NAE 20:3

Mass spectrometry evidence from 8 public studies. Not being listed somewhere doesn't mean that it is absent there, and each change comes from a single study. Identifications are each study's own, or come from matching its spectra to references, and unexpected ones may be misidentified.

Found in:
- blood plasma (Homo sapiens); 2 studies
- bronchoalveolar lavage fluid (Macaca mulatta); 1 study
- blood plasma (Macaca mulatta); 1 study
- left lung (Macaca mulatta); 1 study
- right lung (Macaca mulatta); 1 study
- trachea (Macaca mulatta); 1 study
- ear skin (Mus musculus); 1 study
- feces (Mus musculus); 1 study
- adipose tissue (Mus musculus); 1 study
- lung (Mus musculus); 1 study
- blood plasma (Ovis aries); 1 study
- adipose tissue (Ovis aries); 1 study
- pulmonary artery (Ovis aries); 1 study
- hypothalamus (Rattus norvegicus); 1 study

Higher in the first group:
- NAFLD vs healthy control [blood plasma of adult humans]: 2.2-fold (n=18)

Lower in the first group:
- Fads2 knockout vs wild type [ear skin of 8-10 week old male C57BL/6J mice]: 1.8-fold (n=3)